# Pseudomonas putida algB Alginate biosynthesis transcriptional regulatory protein AlgB [Q88RJ6]

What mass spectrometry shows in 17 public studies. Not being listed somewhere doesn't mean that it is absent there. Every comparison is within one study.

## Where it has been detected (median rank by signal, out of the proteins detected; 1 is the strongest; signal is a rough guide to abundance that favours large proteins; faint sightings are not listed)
* cultured cells — rank 750 of 2000 (16 studies, middle half 680 to 980)

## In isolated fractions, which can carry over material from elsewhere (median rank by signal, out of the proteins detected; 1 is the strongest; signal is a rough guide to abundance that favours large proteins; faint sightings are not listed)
* cultured cells, membranes — rank 580 of 2400 (1 study)

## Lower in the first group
* CRISPRi PP_0368+PP_0751+PP_0812 vs control strain — Pseudomonas putida KT2440 CRISPRi strains engineered for isoprenol production — 1.7× (n=3)
* CRISPRi PP_0368+PP_0812+PP_0813+PP_0815 vs control strain — Pseudomonas putida KT2440 CRISPRi strains engineered for isoprenol production — 1.8× (n=3)
* CRISPRi PP_0368+PP_0812+PP_0815+PP_2136 vs control strain — Pseudomonas putida KT2440 CRISPRi strains engineered for isoprenol production — 2× (n=3)
* CRISPRi PP_0812+PP_0813 vs control strain — Pseudomonas putida KT2440 CRISPRi strains engineered for isoprenol production — 1.9× (n=3); this study has 3 more such comparisons
* acetate-evolved clone vs parental strain, both grown in 100 mM acetate — genome-reduced Pseudomonas putida KT2440 SEM1.4 cells grown on acetate minimal medium — 3.7× (n=4)